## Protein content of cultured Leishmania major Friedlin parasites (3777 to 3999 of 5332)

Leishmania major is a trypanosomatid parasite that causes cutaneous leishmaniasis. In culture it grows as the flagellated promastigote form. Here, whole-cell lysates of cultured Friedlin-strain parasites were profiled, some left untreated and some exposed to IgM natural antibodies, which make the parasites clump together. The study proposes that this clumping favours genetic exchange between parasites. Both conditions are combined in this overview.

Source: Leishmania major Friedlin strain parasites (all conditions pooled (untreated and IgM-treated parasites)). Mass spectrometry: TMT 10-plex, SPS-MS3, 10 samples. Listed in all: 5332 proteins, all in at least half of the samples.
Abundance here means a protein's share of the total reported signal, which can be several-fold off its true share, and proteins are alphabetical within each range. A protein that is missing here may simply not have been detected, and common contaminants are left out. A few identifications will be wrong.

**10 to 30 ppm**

| symbol | accession | name |
| --- | --- | --- |
| LmjF.01.0180 | LmjF.01.0180:mRNA-p1 | CLC-type chloride channel, putative |
| LmjF.01.0560 | LmjF.01.0560:mRNA-p1 | pre-mRNA processing factor 3 (PRP3)/Protein of unknown function (DUF1115), putative |
| LmjF.01.0740 | LmjF.01.0740:mRNA-p1 | hypothetical protein, conserved |
| LmjF.02.0390 | LmjF.02.0390:mRNA-p1 | ubiquitin-conjugating enzyme E2, putative |
| LmjF.03.0340 | LmjF.03.0340:mRNA-p1 | DDRGK domain containing protein, putative |
| LmjF.04.0850 | LmjF.04.0850:mRNA-p1 | serine peptidase, Clan S-, family S54, putative |
| LmjF.04.0870 | LmjF.04.0870:mRNA-p1 | hypothetical protein |
| LmjF.05.0240 | LmjF.05.0240:mRNA-p1 | viscerotropic leishmaniasis antigen, putative |
| LmjF.05.0290 | LmjF.05.0290:mRNA-p1 | phosphate carrier protein, mitochondrial precursor-like protein |
| LmjF.05.0410 | LmjF.05.0410:mRNA-p1 | TPR repeat, putative |
| LmjF.05.0530 | LmjF.05.0530:mRNA-p1 | kinetoplast-associated protein-like protein |
| LmjF.05.0550 | LmjF.05.0550:mRNA-p1 | cdc2-related kinase 2, putative |
| LmjF.05.0610 | LmjF.05.0610:mRNA-p1 | Surp module, putative |
| LmjF.05.1110 | LmjF.05.1110:mRNA-p1 | hypothetical protein, conserved |
| LmjF.06.0310 | LmjF.06.0310:mRNA-p1 | folate/biopterin transporter, putative |
| LmjF.06.0360 | LmjF.06.0360:mRNA-p1 | hypothetical protein, conserved |
| LmjF.06.0380 | LmjF.06.0380:mRNA-p1 | Present in the outer mitochondrial membrane proteome 35 |
| LmjF.06.0930 | LmjF.06.0930:mRNA-p1 | 2,4-dienoyl-coa reductase-like protein |
| LmjF.07.1070 | LmjF.07.1070:mRNA-p1 | RNA-editing complex protein, putative |
| LmjF.08.0930 | LmjF.08.0930:mRNA-p1 | Serine/threonine-protein kinase NEK6, putative |
| LmjF.08.1150 | LmjF.08.1150:mRNA-p1 | Exocyst complex component Sec3, putative |
| LmjF.08.1160 | LmjF.08.1160:mRNA-p1 | Thiopurine S-methyltransferase (TPMT), putative |
| LmjF.09.0030 | LmjF.09.0030:mRNA-p1 | Peroxisomal biogenesis factor 11 (PEX11), putative |
| LmjF.09.0240 | LmjF.09.0240:mRNA-p1 | cysteine peptidase, Clan CA, family C19, putative |
| LmjF.09.1160 | LmjF.09.1160:mRNA-p1 | hypothetical protein, conserved |
| LmjF.09.1230 | LmjF.09.1230:mRNA-p1 | hypothetical protein, conserved |
| LmjF.09.1400 | LmjF.09.1400:mRNA-p1 | hypothetical protein, unknown function |
| LmjF.10.0240 | LmjF.10.0240:mRNA-p1 | hypothetical protein, conserved |
| LmjF.10.0570 | LmjF.10.0570:mRNA-p1 | zinc-binding dehydrogenase-like protein |
| LmjF.10.0610 | LmjF.10.0610:mRNA-p1 | endonuclease G, putative |
| LmjF.10.0690 | LmjF.10.0690:mRNA-p1 | hypothetical protein, conserved |
| LmjF.10.0810 | LmjF.10.0810:mRNA-p1 | hypothetical protein, conserved |
| LmjF.10.1120 | LmjF.10.1120:mRNA-p1 | hypothetical protein, conserved |
| LmjF.10.1225 | LmjF.10.1225.1:mRNA-p1 | hypothetical protein, conserved |
| LmjF.10.1300 | LmjF.10.1300:mRNA-p1 | phosphate-Repressible Phosphate Permease-like protein |
| LmjF.11.0180 | LmjF.11.0180:mRNA-p1 | cytoplasmic translation machinery associated protein, putative |
| LmjF.11.0310 | LmjF.11.0310:mRNA-p1 | hypothetical protein, conserved |
| LmjF.12.0090 | LmjF.12.0090:mRNA-p1 | hypothetical protein, conserved |
| LmjF.12.0440 | LmjF.12.0440:mRNA-p1 | hypothetical protein, conserved |
| LmjF.12.1160 | LmjF.12.1160:mRNA-p1 | Putative integral membrane protein conserved region (DUF2404), putative |
| LmjF.13.0080 | LmjF.13.0080:mRNA-p1 | mitochondrial DNA polymerase I protein B, putative |
| LmjF.13.0900 | LmjF.13.0900:mRNA-p1 | hypothetical protein, conserved |
| LmjF.13.1210 | LmjF.13.1210:mRNA-p1 | nucleobase transporter |
| LmjF.14.0620 | LmjF.14.0620:mRNA-p1 | hypothetical protein, conserved |
| LmjF.14.0630 | LmjF.14.0630:mRNA-p1 | fatty acid elongase, putative |
| LmjF.14.0920 | LmjF.14.0920:mRNA-p1 | mitochondrial DNA polymerase I protein C |
| LmjF.14.0950 | LmjF.14.0950:mRNA-p1 | Ribosomal protein L16p/L10e, putative |
| LmjF.14.1000 | LmjF.14.1000:mRNA-p1 | hypothetical protein, conserved |
| LmjF.14.1050 | LmjF.14.1050:mRNA-p1 | COQ9, putative |
| LmjF.14.1130 | LmjF.14.1130:mRNA-p1 | hypothetical protein, conserved |
| LmjF.15.0195 | LmjF.15.0195:mRNA-p1 | hypothetical protein, conserved |
| LmjF.15.0220 | LmjF.15.0220:mRNA-p1 | protein phosphatase 1 catalitic subunit, putative |
| LmjF.15.1220 | LmjF.15.1220:mRNA-p1 | DnaJ domain/DnaJ central domain containing protein, putative |
| LmjF.16.0005 | LmjF.16.0005:mRNA-p1 | anti-silencing protein a-like protein |
| LmjF.16.0260 | LmjF.16.0260:mRNA-p1 | Ankyrin repeats (many copies)/Alpha/beta hydrolase family, putative |
| LmjF.16.0930 | LmjF.16.0930:mRNA-p1 | Snf7, putative |
| LmjF.16.1190 | LmjF.16.1190:mRNA-p1 | Domain of unknown function DUF221, putative |
| LmjF.16.1480 | LmjF.16.1480:mRNA-p1 | hypothetical protein, conserved |
| LmjF.16.1490 | LmjF.16.1490:mRNA-p1 | hypothetical protein, conserved |
| LmjF.17.0190 | LmjF.17.0190:mRNA-p1 | receptor-type adenylate cyclase, putative |
| LmjF.17.0300 | LmjF.17.0300:mRNA-p1 | hypothetical protein, conserved |
| LmjF.17.0850 | LmjF.17.0850:mRNA-p1 | hypothetical protein, conserved |
| LmjF.17.1130 | LmjF.17.1130:mRNA-p1 | NOL1/NOP2/sun family, putative |
| LmjF.17.1220 | LmjF.17.1220:mRNA-p1 | histone H2B |
| LmjF.18.0500 | LmjF.18.0500:mRNA-p1 | hypothetical protein, conserved |
| LmjF.18.1140 | LmjF.18.1140:mRNA-p1 | hypothetical protein, conserved |
| LmjF.19.1380 | LmjF.19.1380:mRNA-p1 | cation transporter, putative |
| LmjF.20.0320 | LmjF.20.0320:mRNA-p1 | Nucleolar protein 49, putative |
| LmjF.20.0410 | LmjF.20.0410:mRNA-p1 | conserved protein, unknown function |
| LmjF.20.1430 | LmjF.20.1430:mRNA-p1 | hypothetical protein, conserved |
| LmjF.20.1630 | LmjF.20.1630:mRNA-p1 | TBC1 domain family member 20/GTPase, putative |
| LmjF.20.1660 | LmjF.20.1660:mRNA-p1 | hypothetical protein, conserved |
| LmjF.21.0070 | LmjF.21.0070.2:mRNA-p1 | hypothetical protein, conserved |
| LmjF.21.0220 | LmjF.21.0220:mRNA-p1 | calmodulin-like protein |
| LmjF.21.0270 | LmjF.21.0270:mRNA-p1 | STE group serine/threonine-protein kinase, putative |
| LmjF.21.1260 | LmjF.21.1260:mRNA-p1 | hypothetical protein, conserved |
| LmjF.21.1450 | LmjF.21.1450:mRNA-p1 | arginine N-methyltransferase, type II, putative |
| LmjF.21.1530 | LmjF.21.1530:mRNA-p1 | Vitamin B6 photo-protection and homoeostasis, putative |
| LmjF.21.1580 | LmjF.21.1580:mRNA-p1 | hypothetical protein, unknown function |
| LmjF.22.0220 | LmjF.22.0220:mRNA-p1 | Domain of unknown function (DUF1736), putative |
| LmjF.22.0590 | LmjF.22.0590:mRNA-p1 | Uncharacterised protein family UPF0066, putative |
| LmjF.22.1650 | LmjF.22.1650:mRNA-p1 | CobW/HypB/UreG, nucleotide-binding domain containing protein, putative |
| LmjF.23.0250 | LmjF.23.0250:mRNA-p1 | multidrug resistance protein A |
| LmjF.23.0480 | LmjF.23.0480:mRNA-p1 | hypothetical protein, conserved |
| LmjF.23.0542 | LmjF.23.0542.2:mRNA-p1 | hypothetical protein |
| LmjF.23.0870 | LmjF.23.0870:mRNA-p1 | beta-fructosidase-like protein |
| LmjF.23.0890 | LmjF.23.0890:mRNA-p1 | Putative S-adenosyl-L-methionine-dependent methyltransferase, putative |
| LmjF.23.1140 | LmjF.23.1140:mRNA-p1 | hypothetical protein, conserved |
| LmjF.24.0910 | LmjF.24.0910:mRNA-p1 | DNA replication licensing factor MCM5, putative |
| LmjF.24.1070 | LmjF.24.1070:mRNA-p1 | hypothetical protein, conserved |
| LmjF.24.1090 | LmjF.24.1090:mRNA-p1 | hypothetical predicted multipass transmembrane protein |
| LmjF.24.1100 | LmjF.24.1100:mRNA-p1 | pre-mRNA-splicing factor ATP-dependent RNA helicase, putative |
| LmjF.24.1140 | LmjF.24.1140:mRNA-p1 | hypothetical protein, conserved |
| LmjF.24.1390 | LmjF.24.1390:mRNA-p1 | Zinc finger, C3HC4 type (RING finger)/EF-hand domain pair, putative |
| LmjF.24.2180 | LmjF.24.2180:mRNA-p1 | Trypanosome basal body component protein |
| LmjF.24.2260 | LmjF.24.2260:mRNA-p1 | notchless homolog, putative |
| LmjF.25.0420 | LmjF.25.0420:mRNA-p1 | hypothetical protein, conserved |
| LmjF.25.0610 | LmjF.25.0610:mRNA-p1 | Regulatory-associated protein of TOR1 |
| LmjF.25.1440 | LmjF.25.1440:mRNA-p1 | hypothetical protein, conserved |
| LmjF.25.1930 | LmjF.25.1930:mRNA-p1 | hypothetical protein, conserved |
| LmjF.25.1960 | LmjF.25.1960:mRNA-p1 | acylphosphatase, putative |
| LmjF.25.2095 | LmjF.25.2095:mRNA-p1 | Capping enzyme RNA triphosphatase 1 |
| LmjF.25.2290 | LmjF.25.2290:mRNA-p1 | Pex2 / Pex12 amino terminal region/Ring finger domain containing protein, putative |
| LmjF.26.0290 | LmjF.26.0290:mRNA-p1 | nucleotide hydrolase, putative |
| LmjF.26.1730 | LmjF.26.1730:mRNA-p1 | STE/STE11 serine/threonine-protein kinase, putative |
| LmjF.26.1750 | LmjF.26.1750:mRNA-p1 | hypothetical protein, conserved |
| LmjF.26.2150 | LmjF.26.2150:mRNA-p1 | hypothetical protein, conserved |
| LmjF.26.2560 | LmjF.26.2560:mRNA-p1 | D-ala D-ala ligase C-terminus/SET domain containing protein, putative |
| LmjF.26.2590 | LmjF.26.2590:mRNA-p1 | Paraquat-inducible protein A, putative |
| LmjF.27.0170 | LmjF.27.0170:mRNA-p1 | hypothetical protein, conserved |
| LmjF.27.0260 | LmjF.27.0260:mRNA-p1 | hypothetical protein, conserved |
| LmjF.27.0310 | LmjF.27.0310:mRNA-p1 | TATA-binding protein interacting (TIP20), putative |
| LmjF.27.0430 | LmjF.27.0430:mRNA-p1 | hypothetical protein, conserved |
| LmjF.27.0900 | LmjF.27.0900:mRNA-p1 | Protein of unknown function (DUF778), putative |
| LmjF.27.0920 | LmjF.27.0920:mRNA-p1 | Protein of unknown function (DUF1295), putative |
| LmjF.27.0990 | LmjF.27.0990:mRNA-p1 | hypothetical protein, conserved |
| LmjF.27.1550 | LmjF.27.1550.2:mRNA-p1 | DNA-directed RNA polymerase II-like protein |
| LmjF.27.1560 | LmjF.27.1560:mRNA-p1 | diacylglycerol acyltransferase, putative |
| LmjF.27.2410 | LmjF.27.2410:mRNA-p1 | aldo-keto reductase-like protein |
| LmjF.28.0250 | LmjF.28.0250:mRNA-p1 | NADH-ubiquinone oxidoreductase complex I, 21 kDa subunit, putative |
| LmjF.28.0290 | LmjF.28.0290:mRNA-p1 | hypothetical protein, conserved |
| LmjF.28.0590 | LmjF.28.0590:mRNA-p1 | hypothetical protein, unknown function |
| LmjF.28.0600 | LmjF.28.0600:mRNA-p1 | hypothetical protein, conserved |
| LmjF.28.1270 | LmjF.28.1270:mRNA-p1 | DnaJ domain containing protein, putative |
| LmjF.28.1290 | LmjF.28.1290:mRNA-p1 | hypothetical protein, conserved |
| LmjF.28.1390 | LmjF.28.1390:mRNA-p1 | Amastin surface glycoprotein, putative |
| LmjF.28.1610 | LmjF.28.1610:mRNA-p1 | hypothetical protein, conserved |
| LmjF.28.2060 | LmjF.28.2060:mRNA-p1 | DNA-directed RNA polymerase-like protein |
| LmjF.28.2450 | LmjF.28.2450:mRNA-p1 | hypothetical protein, conserved |
| LmjF.29.0170 | LmjF.29.0170:mRNA-p1 | protein phosphatase inhibitor 2 (ipp-2), putative |
| LmjF.29.0740 | LmjF.29.0740:mRNA-p1 | Peroxisomal targeting signal 2 receptor |
| LmjF.29.1520 | LmjF.29.1520:mRNA-p1 | major facilitator superfamily, putative |
| LmjF.29.1530 | LmjF.29.1530:mRNA-p1 | hypothetical protein, conserved |
| LmjF.29.1950 | LmjF.29.1950:mRNA-p1 | protein farnesyltransferase alpha subunit, putative |
| LmjF.29.2180 | LmjF.29.2180:mRNA-p1 | Domain of unknown function (DUF4379), putative |
| LmjF.29.2230 | LmjF.29.2230:mRNA-p1 | hypothetical protein, conserved |
| LmjF.29.2380 | LmjF.29.2380:mRNA-p1 | kinesin, putative |
| LmjF.29.2430 | LmjF.29.2430:mRNA-p1 | hypothetical protein, unknown function |
| LmjF.30.0360 | LmjF.30.0360:mRNA-p1 | endosomal integral membrane protein, putative |
| LmjF.30.0745 | LmjF.30.0745:mRNA-p1 | hypothetical protein, conserved |
| LmjF.30.1030 | LmjF.30.1030:mRNA-p1 | DNAj-like protein |
| LmjF.30.1330 | LmjF.30.1330:mRNA-p1 | ATP-binding cassette protein subfamily H, member 3, putative |
| LmjF.30.2720 | LmjF.30.2720:mRNA-p1 | GRAM domain containing protein, putative |
| LmjF.30.2765 | LmjF.30.2765:mRNA-p1 | hypothetical protein, conserved |
| LmjF.30.2810 | LmjF.30.2810:mRNA-p1 | hypothetical protein, conserved |
| LmjF.30.2840 | LmjF.30.2840:mRNA-p1 | GTPase activator-like protein |
| LmjF.30.3070 | LmjF.30.3070.2:mRNA-p1 | tRNA (Guanine-1)-methyltransferase, putative |
| LmjF.30.3440 | LmjF.30.3440:mRNA-p1 | DNA ligase I, putative |
| LmjF.30.3530 | LmjF.30.3530:mRNA-p1 | thiosulfate sulfurtransferase, mitochondrial, putative |
| LmjF.31.0850 | LmjF.31.0850:mRNA-p1 | hypothetical protein |
| LmjF.31.1060 | LmjF.31.1060:mRNA-p1 | hypothetical protein, conserved |
| LmjF.31.1200 | LmjF.31.1200:mRNA-p1 | cytochrome b5-like Heme/Steroid binding domain containing protein, putative |
| LmjF.31.1660 | LmjF.31.1660:mRNA-p1 | GINS complex subunit Psf3, putative |
| LmjF.31.2330 | LmjF.31.2330:mRNA-p1 | 3,2-trans-enoyl-CoA isomerase, mitochondrial precursor, putative |
| LmjF.31.2700 | LmjF.31.2700:mRNA-p1 | hypothetical protein, conserved |
| LmjF.31.2930 | LmjF.31.2930:mRNA-p1 | hypothetical protein, conserved |
| LmjF.32.0540 | LmjF.32.0540:mRNA-p1 | sulfite exporter TauE/SafE, putative |
| LmjF.32.0650 | LmjF.32.0650:mRNA-p1 | AKAP7 25 RNA ligase-like domain containing protein, putative |
| LmjF.32.0820 | LmjF.32.0820:mRNA-p1 | CYC2-like cyclin, putative |
| LmjF.32.1320 | LmjF.32.1320:mRNA-p1 | hypothetical protein, conserved |
| LmjF.32.1350 | LmjF.32.1350:mRNA-p1 | LicD family, putative |
| LmjF.32.1470 | LmjF.32.1470:mRNA-p1 | Microtubule-binding protein MIP-T3, putative |
| LmjF.32.1680 | LmjF.32.1680:mRNA-p1 | Paraflagellar Rod Proteome Component 9, putative |
| LmjF.32.2800 | LmjF.32.2800:mRNA-p1 | hypothetical protein, conserved |
| LmjF.32.3180 | LmjF.32.3180:mRNA-p1 | mitochondrial RNA binding protein, putative |
| LmjF.32.3800 | LmjF.32.3800:mRNA-p1 | hypothetical protein, conserved |
| LmjF.32.3950 | LmjF.32.3950:mRNA-p1 | hypothetical protein, conserved |
| LmjF.33.0200 | LmjF.33.0200:mRNA-p1 | metallo-peptidase, Clan MC, Family M14, putative |
| LmjF.33.1355 | LmjF.33.1355:mRNA-p1 | iron-sulfur cluster assembly protein, putative |
| LmjF.33.1390 | LmjF.33.1390:mRNA-p1 | hypothetical protein, conserved |
| LmjF.33.1450 | LmjF.33.1450:mRNA-p1 | RNA recognition motif. (a.k.a. RRM, RBD, or RNP domain), putative |
| LmjF.33.1470 | LmjF.33.1470:mRNA-p1 | RNA-binding protein, putative |
| LmjF.33.1730 | LmjF.33.1730:mRNA-p1 | mitochondrial RNA binding complex 1 subunit, putative |
| LmjF.33.1790 | LmjF.33.1790:mRNA-p1 | Histone methylation protein DOT1, putative |
| LmjF.33.1850 | LmjF.33.1850:mRNA-p1 | hypothetical protein, unknown function |
| LmjF.33.2110 | LmjF.33.2110:mRNA-p1 | phosphoglycerate mutase, putative |
| LmjF.33.2620 | LmjF.33.2620:mRNA-p1 | signal recognition particle receptor beta subunit, putative |
| LmjF.33.2700 | LmjF.33.2700:mRNA-p1 | DNA replication licensing factor MCM3, putative |
| LmjF.33.2850 | LmjF.33.2850:mRNA-p1 | cysteine peptidase, Clan CA, family C51, putative |
| LmjF.33.2880 | LmjF.33.2880:mRNA-p1 | hypothetical protein, conserved |
| LmjF.33.3050 | LmjF.33.3050:mRNA-p1 | tyrosyl-DNA phosphodiesterase 1 |
| LmjF.34.0060 | LmjF.34.0060:mRNA-p1 | hypothetical protein, conserved |
| LmjF.34.0310 | LmjF.34.0310:mRNA-p1 | tRNA pseudouridine synthase, putative |
| LmjF.34.0530 | LmjF.34.0530:mRNA-p1 | hypothetical protein, unknown function |
| LmjF.34.0740 | LmjF.34.0740:mRNA-p1 | CBF/Mak21 family, putative |
| LmjF.34.0910 | LmjF.34.0910:mRNA-p1 | hypothetical protein, conserved |
| LmjF.34.1300 | LmjF.34.1300:mRNA-p1 | OsmC-like protein, putative |
| LmjF.34.1320 | LmjF.34.1320:mRNA-p1 | hypothetical protein, conserved |
| LmjF.34.1430 | LmjF.34.1430:mRNA-p1 | Phosphatase and tensin homolog, putative |
| LmjF.34.2380 | LmjF.34.2380:mRNA-p1 | hypothetical protein, unknown function |
| LmjF.34.2440 | LmjF.34.2440:mRNA-p1 | hypothetical protein, conserved |
| LmjF.34.2450 | LmjF.34.2450:mRNA-p1 | Sec7 domain containing protein, putative |
| LmjF.34.3010 | LmjF.34.3010:mRNA-p1 | rhodanese-like domain containing protein, putative |
| LmjF.34.3230 | LmjF.34.3230.1:mRNA-p1 | RNA editing associated helicase 2, putative |
| LmjF.34.3590 | LmjF.34.3590:mRNA-p1 | phosphatidylinositol 4-kinase, putative |
| LmjF.35.0690 | LmjF.35.0690:mRNA-p1 | Tetratricopeptide repeat, putative |
| LmjF.35.1060 | LmjF.35.1060:mRNA-p1 | hypothetical protein, conserved |
| LmjF.35.2070 | LmjF.35.2070:mRNA-p1 | Domain of unknown function (DUF4205), putative |
| LmjF.35.2320 | LmjF.35.2320:mRNA-p1 | Calcium/calmodulin-dependent protein kinase kinase, putative |
| LmjF.35.2710 | LmjF.35.2710:mRNA-p1 | hypothetical protein, conserved |
| LmjF.35.3400 | LmjF.35.3400:mRNA-p1 | LEM3 (ligand-effect modulator 3) family / CDC50 family, putative |
| LmjF.35.3710 | LmjF.35.3710:mRNA-p1 | hypothetical protein, conserved |
| LmjF.35.3770 | LmjF.35.3770:mRNA-p1 | Enriched in surface-labeled proteome protein 9, putative |
| LmjF.35.4070 | LmjF.35.4070:mRNA-p1 | hypothetical protein, conserved |
| LmjF.35.4230 | LmjF.35.4230:mRNA-p1 | synaptojanin (N-terminal domain), putative |
| LmjF.35.5020 | LmjF.35.5020:mRNA-p1 | hypothetical protein, conserved |
| LmjF.35.5250 | LmjF.35.5250.1:mRNA-p1 | alpha-1,2-mannosyltransferase, putative |
| LmjF.35.5370 | LmjF.35.5370:mRNA-p1 | diacylglycerol kinase-like protein |
| LmjF.36.1300 | LmjF.36.1300:mRNA-p1 | hypothetical protein, conserved |
| LmjF.36.2430 | LmjF.36.2430:mRNA-p1 | caltractin, putative |
| LmjF.36.2970 | LmjF.36.2970:mRNA-p1 | hypothetical protein, conserved |
| LmjF.36.3020 | LmjF.36.3020:mRNA-p1 | Ribosomal RNA processing protein 41A |
| LmjF.36.4160 | LmjF.36.4160:mRNA-p1 | hypothetical protein, conserved |
| LmjF.36.4180 | LmjF.36.4180:mRNA-p1 | UDP-N-acetylglucosamine-dolichyl-phosphate N-acetylglucosaminephosphotransferase, putative |
| LmjF.36.5250 | LmjF.36.5250:mRNA-p1 | conserved protein |
| LmjF.36.5580 | LmjF.36.5580:mRNA-p1 | hypothetical protein, conserved |
| LmjF.36.5960 | LmjF.36.5960:mRNA-p1 | glycerophosphoryl diester phosphodiesterase, putative |
| LmjF.36.6010 | LmjF.36.6010:mRNA-p1 | hypothetical protein, conserved |
| LmjF.36.6280 | LmjF.36.6280:mRNA-p1 | glucose transporter 3 |
| LmjF.36.6360 | LmjF.36.6360.2:mRNA-p1 | Protein of unknown function (DUF2962), putative |
| LmjF.36.6660 | LmjF.36.6660:mRNA-p1 | methyltransferase, putative |
| LmjF.36.6850 | LmjF.36.6850:mRNA-p1 | RNA ligase/AAA domain containing protein, putative |
| LmjF.36.6970 | LmjF.36.6970:mRNA-p1 | hypothetical protein, conserved |